## PE 15:0_18:2

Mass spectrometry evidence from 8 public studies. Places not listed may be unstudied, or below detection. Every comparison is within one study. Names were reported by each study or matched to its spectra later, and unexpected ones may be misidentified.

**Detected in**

liver (Mus musculus)  3 studies
bulb (Allium sativum)  1 study
fruit (Fragaria x ananassa)  1 study
whole body (Haemonchus contortus)  1 study
stool (Homo sapiens)  1 study
MCF-7 cells (Homo sapiens)  1 study
leaf (Lactuca sativa)  1 study
fruit (Malus domestica)  1 study
brown adipose tissue (Mus musculus)  1 study
feces (Mus musculus)  1 study
ear skin (Mus musculus)  1 study
leaf (Ocimum basilicum)  1 study
fruit (Solanum lycopersicum)  1 study

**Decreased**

ear skin of mice at 10 weeks of age | Spade vs wild type at 10 weeks | 1.6-fold (n=3)